PX domain-containing protein kinase-like protein (Pxk), Rattus norvegicus

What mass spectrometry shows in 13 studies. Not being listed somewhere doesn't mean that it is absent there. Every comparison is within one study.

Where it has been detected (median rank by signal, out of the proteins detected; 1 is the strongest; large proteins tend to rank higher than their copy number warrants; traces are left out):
* PC12 cells [no. 1300 of 1900 (1 study)]
* bone marrow mesenchymal stromal cells [no. 3400 of 7300 (1 study)]
* kidney tubules [no. 3300 of 5900 (1 study)]
* frontal cortex [no. 3800 of 6700 (1 study)]
* NR8383 cells [no. 3800 of 6000 (1 study)]
* glomerulus [no. 3900 of 6200 (1 study)]
* cultured neuronal cells [no. 3900 of 6300 (1 study)]
* neurointermediate lobe of pituitary [no. 4400 of 7800 (1 study)]
* kidney [no. 4700 of 7300 (3 studies, 1600 to 4800)]
* INS-1E cells [no. 6000 of 10000 (1 study)]

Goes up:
* 7-day myotubes vs undifferentiated myoblasts — membrane-enriched fraction of rat L6 myoblast cell line differentiated into myotubes — 1.7× (n=3)

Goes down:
* angiotumoroid (tumor cells plus microvascular fragments) vs tumor cell spheroid — angiotumoroids of primary rat breast tumor cells co-cultured with adipose-derived microvascular fragments in low-attachment culture vs spheroids of primary rat breast tumor cells grown in low-attachment culture — 2.1× (n=4)
* ATG5 knockout vs wild type — rat PC12 cells (total cell lysate) — 2.2× (n=3)

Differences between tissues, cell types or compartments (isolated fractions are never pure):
* kidney vs lung — Rattus norvegicus — 3.1× higher (n=8, technical repeats)